## LPC O-24:1

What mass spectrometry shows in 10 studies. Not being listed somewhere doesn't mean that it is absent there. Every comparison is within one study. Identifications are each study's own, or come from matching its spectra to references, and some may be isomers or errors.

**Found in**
  blood plasma (Mus musculus)	4 studies
  HEK293 cells (Homo sapiens)	1 study
  blood plasma (Homo sapiens)	1 study
  HT-1080 cells (Homo sapiens)	1 study
  heart (Mus musculus)	1 study
  heart ventricle (Mus musculus)	1 study
  feces (Mus musculus)	1 study

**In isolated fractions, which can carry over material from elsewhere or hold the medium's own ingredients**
  kidney cortex, mitochondria (Rattus norvegicus)	1 study

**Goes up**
  human feces; colorectal cancer vs healthy controls: 8.3× (n=30)

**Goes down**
  blood plasma of 26-week-old male mice; alkylglycerol diet vs standard chow, in dilated cardiomyopathy: 1.8× (n=8)
  blood plasma of adult male FVB/NJ mice; streptozotocin-induced diabetes (16 weeks) vs non-diabetic vehicle: 1.7× (n=6)
  ventricles of approximately 20-week-old female FVB/N mice; caPI3K transgene (homozygous) vs non-transgenic, females: 1.6× (n=12)